## PFKFB2 (6-phosphofructo-2-kinase/fructose-2,6-bisphosphatase 2), Bos taurus

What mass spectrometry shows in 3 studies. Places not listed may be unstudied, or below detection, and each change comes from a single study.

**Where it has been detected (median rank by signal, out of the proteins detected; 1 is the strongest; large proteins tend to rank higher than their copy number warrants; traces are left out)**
kidney	no. 1900 of 5200 (1 study)
submandibular gland	no. 1800 of 3100 (1 study)
anterior pituitary	no. 2600 of 3800 (1 study)